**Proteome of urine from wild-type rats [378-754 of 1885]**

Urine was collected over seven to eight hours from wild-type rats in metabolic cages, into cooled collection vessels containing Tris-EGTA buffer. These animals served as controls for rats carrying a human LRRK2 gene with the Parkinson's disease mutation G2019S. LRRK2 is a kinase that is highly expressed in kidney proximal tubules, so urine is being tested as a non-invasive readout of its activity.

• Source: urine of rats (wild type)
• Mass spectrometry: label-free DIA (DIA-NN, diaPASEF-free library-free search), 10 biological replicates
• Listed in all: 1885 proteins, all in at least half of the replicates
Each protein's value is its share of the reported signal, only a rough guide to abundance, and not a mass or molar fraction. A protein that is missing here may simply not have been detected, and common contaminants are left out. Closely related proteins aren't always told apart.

Gene	Accession	Abundance (ppm)	Seen in
Mthfd1	G3V6S5	110	10/10
Aqp1	P29975	110	10/10
Qsox1	Q6IUU3	110	10/10
Ywhab	P35213	110	10/10
Cbs	P32232	110	10/10
Rab11b	O35509	110	10/10
Gprc5c	Q3KRC4	100	10/10
Jam3	Q68FQ2	100	10/10
Ldha	P04642	100	10/10
Tuba1c	Q6AYZ1	100	10/10
Cdh13	Q8R490	100	10/10
D3ZAB3	D3ZAB3	100	10/10
Thnsl2	Q5M7T9	100	10/10
Asl	P20673	100	10/10
Uba1	Q5U300	99	10/10
Folh1	P70627	99	10/10
Apoc1	P19939	99	10/10
C5	P08650	98	10/10
Lama1	D4A409	97	10/10
Rab10	Q5RKJ9	97	10/10
Apcs	P23680	96	10/10
Kyat1	Q08415	96	10/10
Iqgap1	G3V7Q7	96	10/10
Cdh2	Q9Z1Y3	96	10/10
Tpi1	P48500	94	10/10
Cp	P13635	93	10/10
Tubb5	P69897	93	10/10
Sod1	P07632	93	10/10
Bdh2	D4A1J4	93	10/10
Dstn	Q7M0E3	93	10/10
Albfm1	F7FAY5	92	10/10
Il1r2	P43303	92	10/10
Slco4c1	F1LRH8	92	10/10
Tspan8	O55158	92	10/10
Dab2	O88797	92	10/10
D3ZWC1	D3ZWC1	91	10/10
Prkacb	P68182	90	10/10
ENSRNOG00000066380	A0A0G2K828	90	10/10
Pbld	Q68G31	90	10/10
Sema7a	D3ZQP6	90	10/10
Cdh11	F1MAH6	90	10/10
Podxl	Q9WTQ2	89	10/10
Igh-1a	P20761	89	10/10
Hykk	D3ZUX1	89	10/10
Dcxr	Q920P0	89	10/10
Prss8	Q9ES87	89	10/10
Msra	Q923M1	88	10/10
Gnb2	P54313	88	10/10
Cmpk1	Q4KM73	88	10/10
H4c2	P62804	88	10/10
Efemp2	A0A0G2K2R5	87	10/10
Cpm	D4A9Q5	87	10/10
Apoh	Q5I0M1	87	10/10
Manba	Q4FZV0	87	10/10
Efnb2	B2B9A9	87	10/10
Nectin2	Q5FVC5	87	10/10
Pklr	P12928	86	10/10
Gng7	P43425	86	9/10
Cd14	Q63691	85	10/10
Igkvl7	F1M3Y4	84	8/10
Xpnpep1	A0A0G2JV31	84	10/10
Hnmt	Q01984	84	10/10
M0RA79	M0RA79	84	10/10
Il1rap	Q63621	83	10/10
Wfdc3	D4A5P8	82	10/10
Rab5c	B0BNK1	82	10/10
Hgd	G3V6C2	82	10/10
Arhgdia	Q5XI73	81	10/10
Cdh16	G3V7L4	81	10/10
Ddt	P80254	81	10/10
Snap23	O70377	81	10/10
Tmem30a	Q6AY41	81	10/10
Ace	P47820	81	10/10
Aspa	Q9R1T5	81	10/10
Pglyrp2	M0R485	80	10/10
Mug2	Q6IE52	80	10/10
Crisp1	P12020	80	10/10
Oplah	P97608	80	10/10
Il18bp	F7F5P4	80	10/10
P16391	P16391	80	10/10
Fam3d	A0A0G2JXJ3	79	10/10
Ppm1a	P20650	79	10/10
Timp2	P30121	79	10/10
Csad	Q64611	79	10/10
Slc5a1	P53790	79	10/10
Atp6v0a4	A0A0G2JW72	79	10/10
Pah	P04176	78	10/10
Hagh	F1LQI1	78	10/10
Ust5r	Q4KM07	77	9/10
Ube2v2	Q7M767	77	10/10
Gstt2	P30713	76	10/10
Stard9	A0A0G2K9Y3	76	5/10
Nit2	Q497B0	75	10/10
Acss2	G3V9U0	75	10/10
Kng1	P08934	75	10/10
Ephb3	D3ZH39	75	10/10
Tubb4b	Q6P9T8	75	10/10
Anxa4	Q5U362	75	10/10
Txndc17	B0K010	74	10/10
P20762	P20762	74	10/10
Prdx2	P35704	74	10/10
Ctbs	Q01460	74	10/10
Acan	P07897	74	10/10
P20759	P20759	73	10/10
Axl	A0A0G2K2H0	73	10/10
Comt	P22734	73	10/10
Ush1c	Q4KMB9	72	10/10
Got1	P13221	72	10/10
Mmp8	O88766	72	10/10
Tuba4a	Q5XIF6	71	10/10
Thbd	O35370	71	10/10
Gpx1	P04041	71	10/10
M0RC23	M0RC23	71	10/10
Naga	Q66H12	70	10/10
Cilp	D3ZGB8	70	10/10
A0A0G2JWX0	A0A0G2JWX0	70	10/10
Aldh1a1	P51647	70	10/10
Tpmt	Q9Z0T0	70	10/10
Il11ra1	Q99MF4	70	10/10
Icam1	Q00238	70	10/10
Phpt1	D3ZP47	69	10/10
Enpp6	B0BND0	69	10/10
Cspg4	Q00657	69	10/10
Gipc2	Q498D9	68	10/10
O55006	O55006	68	10/10
Slc7a12l1	F1M163	68	10/10
Oaf	Q6AYE5	68	10/10
Misp3	D4A1K4	68	10/10
Tgm2	Q9WVJ6	68	10/10
Mtrex	D4AE49	68	10/10
Lgmn	Q9R0J8	68	10/10
Asrgl1	Q8VI04	68	10/10
Slc22a2	Q9R0W2	68	10/10
Gpm6a	Q812E9	67	10/10
Gsto1	Q9Z339	67	10/10
Qdpr	P11348	67	10/10
Tkt	P50137	67	10/10
Sat2	D3Z9J8	67	10/10
C4	P08649	66	10/10
Gas6	Q63772	66	10/10
Bgn	P47853	65	10/10
Nudt1	P53369	65	10/10
Atp6ap2	Q6AXS4	65	10/10
Gpx4	P36970	65	10/10
Atp1a1	P06685	65	10/10
Myl6	Q64119	64	10/10
Fbln7	D3ZSY7	64	10/10
Rab7a	P09527	64	10/10
Grhpr	B0BN46	64	10/10
Prdx5	Q9R063	63	10/10
Nectin4	D3ZET1	63	10/10
Kifap3	A0A0G2K0P1	63	10/10
Aldh1l1	P28037	63	10/10
Ywhag	P61983	63	10/10
Arpc4	B2RZ72	63	10/10
Adk	Q64640	63	10/10
Rab3d	Q63942	62	10/10
P4hb	P04785	62	10/10
Csde1	P18395	62	9/10
Miox	Q9QXN4	62	10/10
Cd1d	Q63493	61	9/10
Pttg1ip	Q6P767	61	10/10
Ahcy	P10760	61	10/10
Efnb1	P52796	61	10/10
Iqgap2	F1LW74	61	10/10
Serpina3n	P09006	61	10/10
Slc6a20	Q64093	60	10/10
Bcam	Q9ESS6	60	10/10
Atp6v1e1	Q6PCU2	60	10/10
Pcolce	O08628	60	10/10
Gas1	M0RBH9	60	10/10
Lrrc15	Q8R5M3	60	10/10
D3ZBB2	D3ZBB2	60	10/10
Fabp5	P55053	60	10/10
Mob1a	Q3T1J9	60	10/10
Rtn4rl2	Q80WD1	59	10/10
Fah	P25093	59	10/10
Stard10	A0A0G2KB11	59	10/10
Vcp	P46462	59	10/10
ENSRNOG00000065855	A0A0G2JW41	58	10/10
Slc1a1	P51907	58	10/10
Pam	P14925	58	10/10
Fam3c	Q810F4	57	10/10
Svs4	P02783	57	10/10
Ube2d3	P61078	57	10/10
Lipj	M0R7L1	56	10/10
Actn4	Q9QXQ0	56	10/10
Khk	Q02974	56	10/10
Sfn	G3V9A3	56	10/10
Rab8a	P35280	56	10/10
Wdr1	Q5RKI0	56	10/10
A0A0G2JZN1	A0A0G2JZN1	55	10/10
Aldh7a1	Q64057	55	10/10
Hrg	Q99PS8	55	10/10
Atp5f1a	P15999	55	10/10
Stx3	Q08849	55	10/10
Ca6	F1LQ08	55	10/10
Cct8	D4ACB8	55	10/10
Pmm2	B5DF46	54	10/10
Pgc	P04073	54	10/10
Pacsin2	Q9QY17	54	10/10
Prkca	P05696	54	10/10
Arf3/Arf1	P61206	53	10/10
Pgd	P85968	53	10/10
Gfra3	Q6AXR3	53	10/10
Chmp1b2	G3V6A6	53	10/10
Hspe1	P26772	53	10/10
F1LXY6	F1LXY6	52	10/10
Atp6v0d1	Q5M7T6	52	10/10
Obp2b	M0RDH1	52	10/10
Gdi1	P50398	51	10/10
Cryab	P23928	51	10/10
Ndrg1	Q6JE36	51	10/10
Selenbp1	Q8VIF7	51	10/10
Aspg	O88202	51	10/10
Myo1d	Q63357	51	10/10
Slc13a2	P70545	51	10/10
Stxbp2	Q62753	51	10/10
Pgm1	P38652	50	10/10
Slc22a4	Q9R141	50	10/10
Ttr	P02767	50	10/10
Cct6a	Q3MHS9	50	10/10
M0R8G6	M0R8G6	50	10/10
Nhlrc3	D4A2F6	50	10/10
Gp6	M0R8A3	50	10/10
Gk	Q63060	50	10/10
Arf4	P61751	50	10/10
Grn	P23785	49	10/10
Cd44	P26051	49	10/10
Jchain	G3V6G1	48	10/10
Anxa2	Q07936	48	10/10
Mat2a	P18298	48	10/10
Smim24	M0RA54	48	10/10
Esam	Q6AYD4	48	10/10
Aprt	P36972	48	10/10
Twf1	Q5RJR2	47	10/10
Lilra5	D4A6Y0	47	8/10
Tbc1d10a	Q587K3	47	10/10
Mgam	D3ZTX4	47	10/10
Slc6a8	P28570	47	10/10
Slc22a7	Q5RLM2	47	10/10
Sult1b1	P52847	47	10/10
Nucb1	Q63083	46	10/10
Islr	B1H232	46	10/10
RGD1565617	F1M7I8	46	10/10
Mst1	F7FMS0	46	10/10
Rab1b	P10536	46	10/10
Lasp1	Q99MZ8	46	10/10
Acot1	O88267	46	10/10
C3	P01026	46	10/10
Slc5a6	O70247	46	10/10
Pdia3	P11598	45	10/10
Paics	P51583	45	10/10
Ddx19a	Q68FX3	45	10/10
F11r	Q9JHY1	45	9/10
Usp5	D3ZVQ0	44	10/10
Anxa1	P07150	44	10/10
Ist1	Q568Z6	44	10/10
Ube2n	Q9EQX9	44	10/10
Cfh	F1M983	44	10/10
Phgdh	O08651	44	10/10
Lamp2	P17046	44	10/10
Glrx3	Q9JLZ1	43	10/10
Plod3	Q5U367	43	10/10
Cilp2	D3ZE05	43	10/10
Mfsd4b1	D3ZDM4	43	10/10
Cd2ap	F1LRS8	43	10/10
Pgm3	B2RYN0	43	10/10
Hba1	P01946	42	10/10
Anxa6	Q6IMZ3	42	10/10
Erp44	Q5VLR5	42	10/10
Enpp5	P84039	42	10/10
H1-4	P15865	42	9/10
Sod3	Q08420	42	10/10
Shmt1	Q6TXG7	42	10/10
Mfge8	P70490	42	10/10
Plet1	Q5HZW7	41	10/10
Efna5	P97605	41	10/10
Atp6v1f	P50408	41	10/10
Palm	Q920Q0	41	10/10
Arsb	P50430	41	10/10
Atrn	Q99J86	41	10/10
Serpina1f	D4A4R7	41	6/10
Rab14	P61107	41	10/10
Hspa1l	P55063	40	10/10
Dpys	Q63150	40	10/10
Slc3a2	Q794F9	40	10/10
Kiaa0319l	F1M4J1	40	10/10
Kras	P08644	40	10/10
Pla2g15	Q675A5	40	10/10
Serpina16	G3V8X9	40	10/10
Lap3	Q68FS4	40	10/10
Mri1	Q5HZE4	40	10/10
Hint1	P62959	40	10/10
Blvrb	B5DF65	40	10/10
AABR07065782.1	F1LWD0	40	10/10
Cmbl	Q7TP52	40	10/10
Pdgfra	G3V6A0	40	10/10
Atp6v1h	A0A0G2K9J2	40	10/10
Ptgfrn	Q62786	39	10/10
Cbr3	B2GV72	39	10/10
Cd200	P04218	39	10/10
Ppt1	P45479	39	10/10
Gba1	B2RYC9	39	10/10
Cfl2	M0RC65	39	10/10
Serpinb1a	Q4G075	39	10/10
Chmp5	Q4QQV8	39	10/10
Ephb4	M0RDA4	39	10/10
Nit1	Q7TQ94	39	10/10
Timp3	P48032	39	10/10
Yes1	F1LM93	39	10/10
Bpifb9	Q63751	39	10/10
C8g	D3ZPI8	39	10/10
Atic	O35567	39	10/10
Acmsd	Q8R5M5	38	9/10
Ca1	B0BNN3	38	9/10
Ces1f	Q64573	38	10/10
Chmp2a	B2RZB5	38	10/10
Lin7c	Q792I0	38	10/10
Cab39	A0A0G2JZH0	38	10/10
Nudt2	Q6PEC0	38	10/10
Gpc1	P35053	38	10/10
Hyal1	Q76HN1	38	10/10
Smpdl3a	Q641Z7	37	10/10
Arpc3	B2GV73	37	10/10
Bpnt1	Q9Z1N4	37	10/10
Slc52a3	Q4FZU9	37	10/10
Ppm1b	P35815	37	10/10
Ptprd	M0RB22	37	10/10
Gba3	A0A0G2JVP8	37	10/10
Azgp1	Q63678	37	10/10
Rida	P52759	37	10/10
A0A0G2K980	A0A0G2K980	37	10/10
Prcp	D4AA31	37	10/10
Cd82	O70352	37	10/10
Anxa3	P14669	37	10/10
Ctsl	P07154	36	10/10
Pld3	Q5FVH2	36	10/10
Clec14a	Q642B4	36	10/10
Cstb	P01041	36	10/10
Aars1	P50475	36	10/10
Mb	Q9QZ76	36	9/10
Nherf2	G3V6D9	36	10/10
Baiap2	Q6GMN2	36	10/10
Odf1	P21769	36	8/10
Fam151a	Q642A7	36	10/10
Cd9	P40241	36	10/10
Itih4	D3ZFC6	35	10/10
Calml4	B0BNB8	35	10/10
Slc6a19	Q2A865	35	10/10
Cadm3	Q1WIM3	35	10/10
Anks4b	M0RBX2	35	10/10
Cntfr	Q08406	35	10/10
Gkn3	F1M498	35	10/10
Myh9	Q62812	35	10/10
Glg1	Q62638	35	10/10
Cd248	D3ZN06	35	10/10
Ran	P62828	35	10/10
Mdp1	D4A4U3	35	9/10
Atp6v1d	Q6P503	34	10/10
Pepd	Q5I0D7	34	10/10
Abcb1a	Q9JK64	34	10/10
Prxl2b	D3ZVR7	34	10/10
Tnc	A0A0G2K1L0	34	10/10
Ywhah	P68511	34	10/10
Gnas	P63095	34	10/10
Ahcyl2	D3ZWL6	33	10/10
Espn	Q63618	33	10/10
Rab5b	A1L1J8	33	10/10
Bhmt2	Q68FT5	33	10/10
Ppt2	O70489	33	10/10
Cobll1	F1M124	33	10/10
Glycam1	Q04807	33	10/10
Rras	D3Z8L7	33	10/10
M0R7I5	M0R7I5	33	9/10
Rab35	Q5U316	33	10/10
Dsg2	F1LYX9	33	10/10